Drosophila melanogaster Tango2 Transport and Golgi organization protein 2 [Q9VYA8]

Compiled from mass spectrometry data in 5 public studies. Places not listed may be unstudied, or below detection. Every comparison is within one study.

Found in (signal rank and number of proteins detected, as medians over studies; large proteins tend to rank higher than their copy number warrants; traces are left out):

• testis — no. 1200 of 5700 (1 study)
• midgut — no. 1000 of 2400 (1 study)
• prepupa — no. 2700 of 6900 (1 study)

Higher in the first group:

• fat body of third instar Drosophila melanogaster larvae; POLγ exonuclease-deficient mtDNA mutator vs tamas wild-type control: 1.8× (n=4)
• dissected guts of adult male Drosophila melanogaster; P. entomophila infection (6 h) vs uninfected: 1.7× (n=5)
• dissected guts of adult male Drosophila melanogaster; P. entomophila infection (16 h) vs uninfected: 1.6× (n=5)